## xdh-1 (xanthine dehydrogenase) in Neurospora crassa

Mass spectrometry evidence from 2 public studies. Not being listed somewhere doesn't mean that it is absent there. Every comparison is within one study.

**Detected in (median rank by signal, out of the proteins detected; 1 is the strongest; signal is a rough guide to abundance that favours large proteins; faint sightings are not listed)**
- conidia  no. 1100 of 3600 (1 study)
- cultured cells  no. 1300 of 3600 (1 study)
- mycelium  no. 1500 of 3600 (1 study)